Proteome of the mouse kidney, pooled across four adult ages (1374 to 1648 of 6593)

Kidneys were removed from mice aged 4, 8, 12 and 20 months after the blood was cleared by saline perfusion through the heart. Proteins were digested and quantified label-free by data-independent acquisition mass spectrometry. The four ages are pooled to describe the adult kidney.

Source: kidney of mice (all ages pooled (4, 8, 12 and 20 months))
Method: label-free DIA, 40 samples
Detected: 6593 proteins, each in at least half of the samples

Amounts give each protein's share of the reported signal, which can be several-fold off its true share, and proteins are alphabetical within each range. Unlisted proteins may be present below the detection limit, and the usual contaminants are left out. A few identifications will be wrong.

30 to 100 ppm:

| gene | protein |
| --- | --- |
| Abcb7 | Iron-sulfur clusters transporter ABCB7, mitochondrial |
| Abcb8 | Mitochondrial potassium channel ATP-binding subunit |
| Acmsd | 2-amino-3-carboxymuconate-6-semialdehyde decarboxylase |
| Acyp1 | Acylphosphatase-1 |
| Ahcyl1 | S-adenosylhomocysteine hydrolase-like protein 1 |
| Ahsa1 | Activator of 90 kDa heat shock protein ATPase homolog 1 |
| Ahsg | Alpha-2-HS-glycoprotein |
| Akr1c13 | Aldo-keto reductase family 1 member C13 |
| Amn | Protein amnionless |
| Ank3 | Ankyrin-3 |
| Anxa3 | Annexin A3 |
| Apoa2 | Apolipoprotein A-II |
| Apoh | Beta-2-glycoprotein 1 |
| Aprt | Adenine phosphoribosyltransferase |
| Aqp2 | Aquaporin-2 |
| Arl6ip5 | PRA1 family protein 3 |
| Arsb | Arylsulfatase B |
| Atic | Bifunctional purine biosynthesis protein ATIC |
| Bzw1 | eIF5-mimic protein 2 |
| Ca5b | Carbonic anhydrase 5B, mitochondrial |
| Cab39 | Calcium-binding protein 39 |
| Calml4 | Calmodulin-like protein 4 |
| Caprin1 | Caprin-1 |
| Cavin2 | Caveolae-associated protein 2 |
| Ccdc150 | Coiled-coil domain-containing protein 150 |
| Ccs | Copper chaperone for superoxide dismutase |
| Cdipt | CDP-diacylglycerol--inositol 3-phosphatidyltransferase |
| Cdk5 | Cyclin-dependent kinase 5 |
| Chchd6 | MICOS complex subunit Mic25 |
| Chmp5 | Charged multivesicular body protein 5 |
| Cisd2 | CDGSH iron-sulfur domain-containing protein 2 |
| Ckb | Creatine kinase B-type |
| Clint1 | Clathrin interactor 1 |
| Cmpk2 | UMP-CMP kinase 2, mitochondrial |
| Cnn2 | Calponin-2 |
| Cnpy2 | Protein canopy homolog 2 |
| Coa6 | Cytochrome c oxidase assembly factor 6 homolog |
| Comtd1 | Catechol O-methyltransferase domain-containing protein 1 |
| Copb1 | Coatomer subunit beta |
| Cops3 | COP9 signalosome complex subunit 3 |
| Cops4 | COP9 signalosome complex subunit 4 |
| Coq7 | NADPH-dependent 3-demethoxyubiquinone 3-hydroxylase, mitochondrial |
| Coro1a | Coronin-1A |
| Coro1c | Coronin-1C |
| Cox7a1 | Cytochrome c oxidase subunit 7A1, mitochondrial |
| Cpq | Carboxypeptidase Q |
| Cpt1b | Carnitine O-palmitoyltransferase 1, muscle isoform |
| Crkl | Crk-like protein |
| Ctbp1 | C-terminal-binding protein 1 |
| Cuta | Protein CutA |
| Cyp4a10 | Cytochrome P450 4A10 |
| Cystm1 | Cysteine-rich and transmembrane domain-containing protein 1 |
| Ddah2 | Putative hydrolase DDAH2 |
| Ddb1 | DNA damage-binding protein 1 |
| Des | Desmin |
| Dhx15 | ATP-dependent RNA helicase DHX15 |
| Dnaja1 | DnaJ homolog subfamily A member 1 |
| Dnajc12 | DnaJ homolog subfamily C member 12 |
| Dnajc13 | DnaJ heat shock protein family (Hsp40) member C13 |
| Dnpep | Aspartyl aminopeptidase |
| Dpp3 | Dipeptidyl peptidase 3 |
| Dpp7 | Dipeptidyl peptidase 2 |
| Ebp | 3-beta-hydroxysteroid-Delta(8),Delta(7)-isomerase |
| Eea1 | Early endosome antigen 1 |
| Ehd2 | EH domain-containing protein 2 |
| Eif3a | Eukaryotic translation initiation factor 3 subunit A |
| Eif3c | Eukaryotic translation initiation factor 3 subunit C |
| Eif3g | Eukaryotic translation initiation factor 3 subunit G |
| Eif3i | Eukaryotic translation initiation factor 3 subunit I |
| Eif4a3 | Eukaryotic initiation factor 4A-III |
| Eif4g1 | Eukaryotic translation initiation factor 4 gamma 1 |
| Eif6 | Eukaryotic translation initiation factor 6 |
| Eps8l2 | Epidermal growth factor receptor kinase substrate 8-like protein 2 |
| Erap1 | Endoplasmic reticulum aminopeptidase 1 |
| Erp29 | Endoplasmic reticulum resident protein 29 |
| Exoc2 | Exocyst complex component 2 |
| Fam136a | Protein FAM136A |
| Farsa | Phenylalanine--tRNA ligase alpha subunit |
| Farsb | Phenylalanine--tRNA ligase beta subunit |
| Fbl | rRNA 2'-O-methyltransferase fibrillarin |
| Fgf1 | Fibroblast growth factor 1 |
| Fhl3 | Four and a half LIM domains protein 3 |
| G6pc1 | Glucose-6-phosphatase catalytic subunit 1 |
| Galk2 | N-acetylgalactosamine kinase |
| Gamt | Guanidinoacetate N-methyltransferase |
| Gimap4 | GTPase IMAP family member 4 |
| Glg1 | Golgi apparatus protein 1 |
| Glrx | Glutaredoxin-1 |
| Glrx3 | Glutaredoxin-3 |
| Gmppa | Mannose-1-phosphate guanylyltransferase regulatory subunit alpha |
| Gnas | Guanine nucleotide-binding protein G(s) subunit alpha isoforms short |
| Gramd1b | Protein Aster-B |
| H2-D1 | H-2 class I histocompatibility antigen, D-B alpha chain |
| H6pd | GDH/6PGL endoplasmic bifunctional protein |
| Habp2 | Factor VII-activating protease |
| Hdhd3 | Haloacid dehalogenase-like hydrolase domain-containing protein 3 |
| Hgs | Hepatocyte growth factor-regulated tyrosine kinase substrate |
| Hnmt | Histamine N-methyltransferase |
| Hnrnpr | Heterogeneous nuclear ribonucleoprotein R |
| Hnrnpul2 | Heterogeneous nuclear ribonucleoprotein U-like protein 2 |
| Hpcal1 | Hippocalcin-like protein 1 |
| Hpd | 4-hydroxyphenylpyruvate dioxygenase |
| Hspg2 | Basement membrane-specific heparan sulfate proteoglycan core protein |
| Igkv1-110 | Immunoglobulin kappa variable 1-99 |
| Ist1 | IST1 homolog |
| Isyna1 | Inositol-3-phosphate synthase 1 |
| Itpa | Inosine triphosphate pyrophosphatase |
| Jup | Junction plakoglobin |
| Kars1 | Lysine--tRNA ligase |
| Khdrbs1 | KH domain-containing, RNA-binding, signal transduction-associated protein 1 |
| Kif5b | Kinesin-1 heavy chain |
| Krt7 | Keratin, type II cytoskeletal 7 |
| L3hypdh | Trans-L-3-hydroxyproline dehydratase |
| Lars2 | Probable leucine--tRNA ligase, mitochondrial |
| Lbr | Delta(14)-sterol reductase LBR |
| Lipa | Lysosomal acid lipase/cholesteryl ester hydrolase |
| Lrba | Lipopolysaccharide-responsive and beige-like anchor protein |
| Lsm4 | U6 snRNA-associated Sm-like protein LSm4 |
| Lyn | Tyrosine-protein kinase Lyn |
| Macrod1 | ADP-ribose glycohydrolase MACROD1 |
| Mal2 | Protein MAL2 |
| Marcks | Myristoylated alanine-rich C-kinase substrate |
| Mavs | Mitochondrial antiviral-signaling protein |
| Mcee | Methylmalonyl-CoA epimerase, mitochondrial |
| Mdp1 | Magnesium-dependent phosphatase 1 |
| Mns1 | Meiosis-specific nuclear structural protein 1 |
| Mpi | Mannose-6-phosphate isomerase |
| Mrpl50 | Large ribosomal subunit protein mL50 |
| Mrpl58 | Large ribosomal subunit protein mL62 |
| Mrps16 | Small ribosomal subunit protein bS16m |
| Mrps27 | Small ribosomal subunit protein mS27 |
| Mrps34 | Small ribosomal subunit protein mS34 |
| Mta2 | Metastasis-associated protein MTA2 |
| Mtap | S-methyl-5'-thioadenosine phosphorylase |
| Myg1 | MYG1 exonuclease |
| Myo1d | Unconventional myosin-Id |
| Myo7b | Unconventional myosin-VIIb |
| Myof | Myoferlin |
| Nadk2 | NAD kinase 2, mitochondrial |
| Nap1l4 | Nucleosome assembly protein 1-like 4 |
| Napa | Alpha-soluble NSF attachment protein |
| Ncln | BOS complex subunit NCLN |
| Ndufaf3 | NADH dehydrogenase [ubiquinone] 1 alpha subcomplex assembly factor 3 |
| Ndufv3 | Complex I-9kD |
| Neu1 | Sialidase-1 |
| Nfu1 | NFU1 iron-sulfur cluster scaffold homolog, mitochondrial |
| Nqo2 | Ribosyldihydronicotinamide dehydrogenase [quinone] |
| Nt5c | 5'(3')-deoxyribonucleotidase, cytosolic type |
| Ola1 | Obg-like ATPase 1 |
| Opa3 | Optic atrophy 3 protein homolog |
| Oxsr1 | Serine/threonine-protein kinase OSR1 |
| Pafah2 | Platelet-activating factor acetylhydrolase 2, cytoplasmic |
| Pals2 | Protein PALS2 |
| Pcbd2 | Pterin-4-alpha-carbinolamine dehydratase 2 |
| Pcyox1 | Prenylcysteine oxidase 1 |
| Pcyt2 | Ethanolamine-phosphate cytidylyltransferase |
| Pdcd6ip | Programmed cell death 6-interacting protein |
| Pde12 | 2',5'-phosphodiesterase 12 |
| Pex11a | Peroxisomal membrane protein 11A |
| Pfkl | ATP-dependent 6-phosphofructokinase, liver type |
| Phpt1 | 14 kDa phosphohistidine phosphatase |
| Phyh | Phytanoyl-CoA dioxygenase, peroxisomal |
| Phyhipl | Phytanoyl-CoA hydroxylase-interacting protein-like |
| Pip4k2c | Phosphatidylinositol 5-phosphate 4-kinase type-2 gamma |
| Pitpna | Phosphatidylinositol transfer protein alpha isoform |
| Pitrm1 | Presequence protease, mitochondrial |
| Pklr | Pyruvate kinase PKLR |
| Pm20d1 | N-fatty-acyl-amino acid synthase/hydrolase PM20D1 |
| Pmpcb | Mitochondrial-processing peptidase subunit beta |
| Polb | DNA polymerase beta |
| Ppm1b | Protein phosphatase 1B |
| Ppp6r3 | Serine/threonine-protein phosphatase 6 regulatory subunit 3 |
| Prelp | Prolargin |
| Prps1 | Ribose-phosphate pyrophosphokinase 1 |
| Prrc1 | Protein PRRC1 |
| Psmb3 | Proteasome subunit beta type-3 |
| Psmd11 | 26S proteasome non-ATPase regulatory subunit 11 |
| Psmd12 | 26S proteasome non-ATPase regulatory subunit 12 |
| Psmd14 | 26S proteasome non-ATPase regulatory subunit 14 |
| Psmd2 | 26S proteasome non-ATPase regulatory subunit 2 |
| Psmd3 | 26S proteasome non-ATPase regulatory subunit 3 |
| Ptbp2 | Polypyrimidine tract-binding protein 2 |
| Pts | 6-pyruvoyl tetrahydrobiopterin synthase |
| Pxmp2 | Peroxisomal membrane protein 2 |
| Q8VE95 | UPF0598 protein C8orf82 homolog |
| Rad21 | Double-strand-break repair protein rad21 homolog |
| Raly | RNA-binding protein Raly |
| Rars1 | Arginine--tRNA ligase, cytoplasmic |
| Rars2 | Probable arginine--tRNA ligase, mitochondrial |
| Rbbp7 | Histone-binding protein RBBP7 |
| Rbm3 | RNA-binding protein 3 |
| Rbm39 | RNA-binding protein 39 |
| Rcc1 | Regulator of chromosome condensation |
| Rdh7 | Retinol dehydrogenase 7 |
| Renbp | N-acylglucosamine 2-epimerase |
| Rer1 | Protein RER1 |
| Retn | Resistin |
| Retsat | All-trans-retinol 13,14-reductase |
| Rmdn3 | Regulator of microtubule dynamics protein 3 |
| Rps27l | Small ribosomal subunit protein eS27-like |
| Rras | Ras-related protein R-Ras |
| Rrbp1 | Ribosome-binding protein 1 |
| Rtn4ip1 | NAD(P)H oxidoreductase RTN4IP1, mitochondrial |
| Sap18 | Histone deacetylase complex subunit SAP18 |
| Scamp2 | Secretory carrier-associated membrane protein 2 |
| Scgb1a1 | Uteroglobin |
| Sec22b | Vesicle-trafficking protein SEC22b |
| Sec23a | Protein transport protein Sec23A |
| Sec23b | Protein transport protein Sec23B |
| Sec62 | Translocation protein SEC62 |
| Sf3b3 | Splicing factor 3B subunit 3 |
| Sfxn2 | Sideroflexin-2 |
| Sgta | Small glutamine-rich tetratricopeptide repeat-containing protein alpha |
| Sirt5 | NAD-dependent protein deacylase sirtuin-5, mitochondrial |
| Slc10a2 | Ileal sodium/bile acid cotransporter |
| Slc11a2 | Natural resistance-associated macrophage protein 2 |
| Slc19a1 | Reduced folate transporter |
| Slc25a51 | Mitochondrial nicotinamide adenine dinucleotide transporter SLC25A51 |
| Slc2a2 | Solute carrier family 2, facilitated glucose transporter member 2 |
| Slc43a2 | Large neutral amino acids transporter small subunit 4 |
| Slc5a4a | Solute carrier family 5 member 4A |
| Slc6a13 | Sodium- and chloride-dependent GABA transporter 2 |
| Slc6a20b | Sodium- and chloride-dependent transporter XTRP3B |
| Slc7a7 | Y+L amino acid transporter 1 |
| Slc7a8 | Large neutral amino acids transporter small subunit 2 |
| Slc8a1 | Sodium/calcium exchanger 1 |
| Slirp | SRA stem-loop-interacting RNA-binding protein, mitochondrial |
| Snap23 | Synaptosomal-associated protein 23 |
| Snrnp70 | U1 small nuclear ribonucleoprotein 70 kDa |
| Snx1 | Sorting nexin-1 |
| Spcs2 | Signal peptidase complex subunit 2 |
| Spryd4 | SPRY domain-containing protein 4 |
| Ssr1 | Translocon-associated protein subunit alpha |
| Ssr4 | Translocon-associated protein subunit delta |
| Stat3 | Signal transducer and activator of transcription 3 |
| Taco1 | Translational activator of cytochrome c oxidase 1 |
| Tars1 | Threonine--tRNA ligase 1, cytoplasmic |
| Tfg | TFG protein |
| Thap4 | Peroxynitrite isomerase THAP4 |
| Timm8b | Mitochondrial import inner membrane translocase subunit Tim8 B |
| Tjp1 | Tight junction protein 1 |
| Tln2 | Talin-2 |
| Tm9sf2 | Transmembrane 9 superfamily member 2 |
| Tmco1 | Calcium load-activated calcium channel |
| Tmem109 | Voltage-gated monoatomic cation channel TMEM109 |
| Tmem11 | Transmembrane protein 11, mitochondrial |
| Tmem205 | Transmembrane protein 205 |
| Tmem256 | Transmembrane protein 256 |
| Tmem30a | Cell cycle control protein 50A |
| Tns3 | Tensin-3 |
| Tomm40 | Mitochondrial import receptor subunit TOM40 homolog |
| Tomm7 | Mitochondrial import receptor subunit TOM7 homolog |
| Tpd52 | Tumor protein D52 |
| Tpk1 | Thiamine pyrophosphokinase 1 |
| Trim28 | Transcription intermediary factor 1-beta |
| Tsfm | Elongation factor Ts, mitochondrial |
| Tspan8 | Tetraspanin-8 |
| Tsr2 | Pre-rRNA-processing protein TSR2 homolog |
| Ttc36 | Tetratricopeptide repeat protein 36 |
| Ttc38 | Tetratricopeptide repeat protein 38 |
| Txndc12 | Thioredoxin domain-containing protein 12 |
| U2af1 | Splicing factor U2AF 35 kDa subunit |
| Ubac2 | Ubiquitin-associated domain-containing protein 2 |
| Ube2i | SUMO-conjugating enzyme UBC9 |
| Ube2m | NEDD8-conjugating enzyme Ubc12 |
| Ubl5 | Ubiquitin-like protein 5 |
| Uchl3 | Ubiquitin carboxyl-terminal hydrolase isozyme L3 |
| Ufc1 | Ubiquitin-fold modifier-conjugating enzyme 1 |
| Urod | Uroporphyrinogen decarboxylase |
| Vapa | Vesicle-associated membrane protein-associated protein A |
| Vill | Villin-like protein |
| Vti1b | Vesicle transport through interaction with t-SNAREs homolog 1B |
| Wars1 | Tryptophan--tRNA ligase, cytoplasmic |
| Xrcc5 | X-ray repair cross-complementing protein 5 |
| Zmpste24 | CAAX prenyl protease 1 homolog |